## Os02g0128600 protein (Os02g0128600) in Oryza sativa [Q6Z6Z4]

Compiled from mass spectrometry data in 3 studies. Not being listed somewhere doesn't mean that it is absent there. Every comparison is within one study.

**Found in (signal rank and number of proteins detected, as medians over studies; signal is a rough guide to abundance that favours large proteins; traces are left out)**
seedling: no. 2900 of 4200 (1 study)
shoot (Oryza sativa with Rhizoctonia solani): no. 2900 of 4300 (1 study)
seed: no. 4000 of 6000 (1 study)